## ZMO0653 PurR-regulated permease PerM, Zymomonas mobilis

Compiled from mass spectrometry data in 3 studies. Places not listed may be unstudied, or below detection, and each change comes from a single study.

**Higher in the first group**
- cell pellets of Zymomonas mobilis ZM4 expressing Caulobacter crescentus glycosyl hydrolase GH3; cellobiose-adapted growth vs glucose growth: 3.3x (n=3)
- Zymomonas mobilis ZM4 cells grown in rich medium with glucose; aerobic vs anaerobic growth, rich medium, growth phase: quantified only in RMG aerobic growth (n=3)

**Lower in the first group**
- Zymomonas mobilis ZM4 cultures grown anaerobically; 25% hydrolysate vs minimal medium: 2.3x (n=3)
- Zymomonas mobilis ZM4 cultures grown anaerobically; 50% hydrolysate vs minimal medium: 2.9x (n=3)